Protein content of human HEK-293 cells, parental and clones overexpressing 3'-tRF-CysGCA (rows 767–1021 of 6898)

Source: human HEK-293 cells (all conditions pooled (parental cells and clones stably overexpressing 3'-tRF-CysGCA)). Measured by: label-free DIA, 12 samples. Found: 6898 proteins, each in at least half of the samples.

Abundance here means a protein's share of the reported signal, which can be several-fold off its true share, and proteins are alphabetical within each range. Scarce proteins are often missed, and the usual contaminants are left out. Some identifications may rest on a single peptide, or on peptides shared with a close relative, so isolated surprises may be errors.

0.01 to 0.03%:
- ATP-binding cassette sub-family F member 1 (ABCF1)
- Very long-chain specific acyl-CoA dehydrogenase, mitochondrial (ACADVL)
- Acetyl-CoA acetyltransferase, cytosolic (ACAT2)
- Double-stranded RNA-specific adenosine deaminase (ADAR)
- Adenylosuccinate lyase (ADSL)
- Acylglycerol kinase, mitochondrial (AGK)
- Alkyldihydroxyacetonephosphate synthase, peroxisomal (AGPS)
- Neuroblast differentiation-associated protein AHNAK (AHNAK)
- Ferroptosis suppressor protein 1 (AIFM2)
- Aminoacyl tRNA synthase complex-interacting multifunctional protein 1 (AIMP1)
- Aldo-keto reductase family 1 member B1 (AKR1B1)
- Dolichyl-phosphate beta-glucosyltransferase (ALG5)
- Angiomotin (AMOT)
- Anillin (ANLN)
- Annexin A1 (ANXA1)
- Annexin A6 (ANXA6)
- Annexin A7 (ANXA7)
- Apoptosis inhibitor 5 (API5)
- ADP-ribosylation factor 5 (ARF5)
- ADP-ribosylation factor 6 (ARF6)
- ADP-ribosylation factor-like protein 8B (ARL8B/ARL8A)
- Actin-related protein 2/3 complex subunit 3 (ARPC3)
- ATPase family AAA domain-containing protein 3A (ATAD3A)
- Bifunctional purine biosynthesis protein ATIC (ATIC)
- ATP synthase F(1) complex subunit delta, mitochondrial (ATP5F1D)
- V-type proton ATPase subunit B, brain isoform (ATP6V1B2)
- Ataxin-10 (ATXN10)
- Biliverdin reductase A (BLVRA)
- Transcription factor BTF3 (BTF3)
- Mitotic checkpoint protein BUB3 (BUB3)
- Calcyclin-binding protein (CACYBP)
- Caprin-1 (CAPRIN1)
- Chromobox protein homolog 1 (CBX1)
- Coiled-coil domain-containing protein 71 (CCDC71)
- CD2-associated protein (CD2AP)
- Cell division cycle 5-like protein (CDC5L)
- Cilia- and flagella-associated protein 20 (CFAP20)
- Charged multivesicular body protein 5 (CHMP5)
- Cytoskeleton-associated protein 4 (CKAP4)
- ATP-dependent Clp protease proteolytic subunit, mitochondrial (CLPP)
- Coatomer subunit beta (COPB1)
- Copine-5 (CPNE5/CPNE4/CPNE2/…)
- Probable serine carboxypeptidase CPVL (CPVL)
- Casein kinase II subunit alpha 3 (CSNK2A3/CSNK2A1)
- Beta-catenin-like protein 1 (CTNNBL1)
- Cathepsin D (CTSD)
- Protein CutA (CUTA)
- Dolichyl-diphosphooligosaccharide--protein glycosyltransferase subunit DAD1 (DAD1)
- Aspartate--tRNA ligase, mitochondrial (DARS2)
- Dynactin subunit 1 (DCTN1)
- Dynactin subunit 2 (DCTN2)
- DNA damage-binding protein 1 (DDB1)
- D-dopachrome decarboxylase-like protein (DDTL/DDT)
- Probable ATP-dependent RNA helicase DDX46 (DDX46)
- ATP-dependent RNA helicase DDX50 (DDX50/DDX21)
- Probable ATP-dependent RNA helicase DDX56 (DDX56)
- 2,4-dienoyl-CoA reductase [(3E)-enoyl-CoA-producing], mitochondrial (DECR1)
- Diablo IAP-binding mitochondrial protein (DIABLO)
- Dihydrolipoyllysine-residue acetyltransferase component of pyruvate dehydrogenase complex, mitochondrial (DLAT)
- DnaJ homolog subfamily A member 1 (DNAJA1)
- DnaJ homolog subfamily B member 1 (DNAJB1)
- Aspartyl aminopeptidase (DNPEP)
- Developmentally-regulated GTP-binding protein 1 (DRG1)
- Cytoplasmic dynein 1 light intermediate chain 2 (DYNC1LI2/DYNC1LI1)
- 3-beta-hydroxysteroid-Delta(8),Delta(7)-isomerase (EBP)
- Elongation factor-like GTPase 1 (EFL1)
- Eukaryotic translation initiation factor 3 subunit D (EIF3D)
- Eukaryotic translation initiation factor 4B (EIF4B)
- Eukaryotic translation initiation factor 4E (EIF4E)
- Eukaryotic translation initiation factor 4E type 2 (EIF4E2)
- Eukaryotic translation initiation factor 4H (EIF4H)
- Eukaryotic translation initiation factor 5 (EIF5)
- Band 4.1-like protein 2 (EPB41L2)
- Endoplasmic reticulum-Golgi intermediate compartment protein 3 (ERGIC3)
- Erlin-2 (ERLIN2/ERLIN1)
- ERO1-like protein alpha (ERO1A)
- Endoplasmic reticulum resident protein 29 (ERP29)
- Extended synaptotagmin-1 (ESYT1)
- Electron transfer flavoprotein subunit alpha, mitochondrial (ETFA)
- Exosome complex component RRP41 (EXOSC4)
- Protein FAM98B (FAM98B)
- Farnesyl pyrophosphate synthase (FDPS)
- FYVE and coiled-coil domain-containing protein 1 (FYCO1)
- Glutamate--cysteine ligase regulatory subunit (GCLM)
- Stalled ribosome sensor GCN1 (GCN1)
- ATPase GET3 (GET3)
- Glyoxalase domain-containing protein 4 (GLOD4)
- Glutaredoxin-3 (GLRX3)
- Glutamate dehydrogenase 1, mitochondrial (GLUD1/GLUD2)
- Glucosamine-6-phosphate deaminase 1 (GNPDA1/GNPDA2)
- Golgin subfamily A member 3 (GOLGA3)
- Golgi pH regulator B (GPR89B/GPR89A)
- Eukaryotic peptide chain release factor GTP-binding subunit ERF3A (GSPT1)
- Eukaryotic peptide chain release factor GTP-binding subunit ERF3B (GSPT2)
- General transcription factor II-I (GTF2I)
- Histidine--tRNA ligase, cytoplasmic (HARS1/HARS2)
- Hyaluronan synthase 1 (HAS1)
- Host cell factor 1 (HCFC1)
- Histone deacetylase 2 (HDAC2)
- Hepatoma-derived growth factor (HDGF)
- Huntingtin-interacting protein 1 (HIP1/HIP1R)
- Heterogeneous nuclear ribonucleoprotein A1-like 2 (HNRNPA1L2/HNRNPA1/HNRNPA3)
- 3-hydroxyacyl-CoA dehydrogenase type-2 (HSD17B10)
- E3 ubiquitin-protein ligase HUWE1 (HUWE1)
- Isocitrate dehydrogenase [NAD] subunit alpha, mitochondrial (IDH3A)
- 2-hydroxyacyl-CoA lyase 2 (ILVBL)
- Inositol monophosphatase 1 (IMPA1)
- Importin-7 (IPO7)
- Integrin beta-1 (ITGB1)
- Lysine--tRNA ligase (KARS1)
- Kinesin heavy chain isoform 5C (KIF5C/KIF5B/KIF5A)
- KIF-binding protein (KIFBP)
- Kinesin-like protein KIFC1 (KIFC1)
- Lysosome-associated membrane glycoprotein 1 (LAMP1)
- Leucine--tRNA ligase, cytoplasmic (LARS1)
- Protein ERGIC-53 (LMAN1)
- Lon protease homolog, mitochondrial (LONP1)
- Leucine-rich repeat-containing protein 47 (LRRC47)
- Protein MAK16 homolog (MAK16)
- Mitogen-activated protein kinase 1 (MAPK1)
- Mitogen-activated protein kinase 15 (MAPK15)
- MARCKS-related protein (MARCKSL1)
- DNA replication licensing factor MCM2 (MCM2)
- mRNA turnover protein 4 homolog (MRTO4)
- DNA mismatch repair protein Msh6 (MSH6)
- Moesin (MSN)
- Metastasis-associated protein MTA2 (MTA2)
- Mitochondrial carrier homolog 1 (MTCH1)
- Unconventional myosin-VI (MYO6)
- Myoferlin (MYOF)
- N-alpha-acetyltransferase 15, NatA auxiliary subunit (NAA15)
- Nicotinamide phosphoribosyltransferase (NAMPT)
- Nck-associated protein 1 (NCKAP1)
- NADH dehydrogenase [ubiquinone] 1 alpha subcomplex subunit 13 (NDUFA13)
- Cytochrome c oxidase subunit NDUFA4 (NDUFA4)
- NADH dehydrogenase [ubiquinone] iron-sulfur protein 2, mitochondrial (NDUFS2)
- NADH dehydrogenase [ubiquinone] iron-sulfur protein 3, mitochondrial (NDUFS3)
- Protein NipSnap homolog 1 (NIPSNAP1)
- Glycylpeptide N-tetradecanoyltransferase 1 (NMT1)
- Sterol-4-alpha-carboxylate 3-dehydrogenase, decarboxylating (NSDHL)
- Vesicle-fusing ATPase (NSF)
- RNA cytosine C(5)-methyltransferase NSUN2 (NSUN2)
- Nucleobindin-2 (NUCB2)
- Nuclear pore complex protein Nup153 (NUP153)
- Nuclear pore membrane glycoprotein 210 (NUP210)
- Obg-like ATPase 1 (OLA1)
- Oligosaccharyltransferase complex subunit OSTC (OSTC)
- Ubiquitin thioesterase OTUB1 (OTUB1)
- Polyadenylate-binding protein 4 (PABPC4)
- Embryonic polyadenylate-binding protein 2 (PABPN1L/PABPN1)
- Platelet-activating factor acetylhydrolase IB subunit beta (PAFAH1B1)
- Programmed cell death protein 5 (PDCD5)
- Programmed cell death 6-interacting protein (PDCD6IP)
- PDZ and LIM domain protein 7 (PDLIM7)
- ATP-dependent 6-phosphofructokinase, liver type (PFKL)
- Phosphatidylinositol transfer protein beta isoform (PITPNB/PITPNA)
- POTE ankyrin domain family member I (POTEI)
- Inorganic pyrophosphatase (PPA1)
- Palmitoyl-protein thioesterase 1 (PPT1)
- Prolyl endopeptidase (PREP)
- PC4 and SFRS1-interacting protein (PSIP1)
- Proteasome subunit alpha type-2 (PSMA2)
- Proteasome subunit alpha type-3 (PSMA3)
- Proteasome subunit beta type-4 (PSMB4)
- Proteasome subunit beta type-6 (PSMB6)
- 26S proteasome regulatory subunit 7 (PSMC2)
- 26S proteasome regulatory subunit 6A (PSMC3)
- 26S proteasome regulatory subunit 8 (PSMC5)
- 26S proteasome non-ATPase regulatory subunit 1 (PSMD1)
- Transcriptional regulator protein Pur-beta (PURB)
- Pyrroline-5-carboxylate reductase 1, mitochondrial (PYCR1/PYCR2)
- Ras-related protein Rab-14 (RAB14)
- Ras-related protein Rab-24 (RAB24)
- Ras-related protein Rab-9A (RAB9A)
- Rab GTPase-binding effector protein 1 (RABEP1)
- Ras-related C3 botulinum toxin substrate 1 (RAC1)
- Ras-related C3 botulinum toxin substrate 3 (RAC3/RAC1)
- Double-strand-break repair protein rad21 homolog (RAD21)
- RNA-binding protein Raly (RALY)
- Ran-binding protein 9 (RANBP9)
- RNA-binding protein 15 (RBM15)
- RNA-binding protein 8A (RBM8A)
- RNA-binding motif, single-stranded-interacting protein 1 (RBMS1)
- Regulator of chromosome condensation (RCC1)
- ATP-dependent DNA helicase Q1 (RECQL)
- E3 ubiquitin-protein ligase BRE1A (RNF20)
- Ribonuclease inhibitor (RNH1)
- Replication protein A 32 kDa subunit (RPA2)
- Large ribosomal subunit protein eL20 (RPL18A)
- Large ribosomal subunit protein eL21 (RPL21)
- Large ribosomal subunit protein uL24 (RPL26/RPL26L1)
- Large ribosomal subunit protein eL34 (RPL34)
- Large ribosomal subunit protein uL29 (RPL35)
- Large ribosomal subunit protein eL42 (RPL36A/RPL36AL)
- Small ribosomal subunit protein uS19 (RPS15)
- RNA-splicing ligase RtcB homolog (RTCB)
- RNA transcription, translation and transport factor protein (RTRAF)
- Protein S100-A11 (S100A11)
- Scaffold attachment factor B1 (SAFB/SAFB2)
- SR-related and CTD-associated factor 8 (SCAF8/SCAF4)
- Succinate dehydrogenase [ubiquinone] flavoprotein subunit, mitochondrial (SDHA)
- Succinate dehydrogenase [ubiquinone] iron-sulfur subunit, mitochondrial (SDHB)
- Nucleoporin SEH1 (SEH1L)
- Septin-7 (SEPTIN7)
- Splicing factor 3A subunit 1 (SF3A1)
- Paired amphipathic helix protein Sin3a (SIN3A)
- Superkiller complex protein 3 (SKIC3)
- Mothers against decapentaplegic homolog 1 (SMAD1/SMAD5)
- Structural maintenance of chromosomes protein 2 (SMC2)
- Structural maintenance of chromosomes protein 3 (SMC3)
- Small nuclear ribonucleoprotein F (SNRPF)
- NHP2-like protein 1 (SNU13)
- Protein SON (SON)
- Spermidine synthase (SRM)
- Signal recognition particle subunit SRP54 (SRP54)
- Serrate RNA effector molecule homolog (SRRT)
- Serine/arginine-rich splicing factor 11 (SRSF11)
- Serine/arginine-rich splicing factor 9 (SRSF9)
- Translocon-associated protein subunit alpha (SSR1)
- Stress-induced-phosphoprotein 1 (STIP1)
- Stathmin (STMN1)
- Stomatin-like protein 2, mitochondrial (STOML2)
- Syntaxin-7 (STX7)
- Activated RNA polymerase II transcriptional coactivator p15 (SUB1)
- Succinate--CoA ligase [ADP-forming] subunit beta, mitochondrial (SUCLA2)
- Transcription elongation factor SPT5 (SUPT5H)
- Synapse-associated protein 1 (SYAP1)
- Nesprin-2 (SYNE2)
- Tuftelin-interacting protein 11 (TFIP11)
- Tight junction protein 2 (TJP2)
- Transmembrane emp24 domain-containing protein 2 (TMED2)
- Transmembrane protein 11, mitochondrial (TMEM11)
- Transmembrane protein 205 (TMEM205)
- DNA topoisomerase 2-alpha (TOP2A/TOP2B)
- TPT1-like protein (TPT1)
- Trafficking protein particle complex subunit 10 (TRAPPC10)
- Activating signal cointegrator 1 (TRIP4)
- Thioredoxin domain-containing protein 5 (TXNDC5)
- U2 snRNP-associated SURP motif-containing protein (U2SURP)
- E3 UFM1-protein ligase 1 (UFL1)
- Regulator of nonsense transcripts 1 (UPF1)
- Cytochrome b-c1 complex subunit 2, mitochondrial (UQCRC2)
- Cytochrome b-c1 complex subunit 6, mitochondrial (UQCRH)
- Ubiquitin carboxyl-terminal hydrolase 14 (USP14)
- Vesicle-associated membrane protein 3 (VAMP3/VAMP2)
- Vacuolar protein sorting-associated protein 16 homolog (VPS16)
- Vacuolar protein sorting-associated protein 26A (VPS26A)
- Serine/threonine-protein kinase VRK1 (VRK1)
- WD repeat-containing protein 3 (WDR3)
- Pre-mRNA-splicing regulator WTAP (WTAP)
- Exportin-1 (XPO1)
- Exportin-5 (XPO5)
- Tyrosine--tRNA ligase, cytoplasmic (YARS1)
- 14-3-3 protein gamma (YWHAG)
- Zinc finger MYM-type protein 2 (ZMYM2)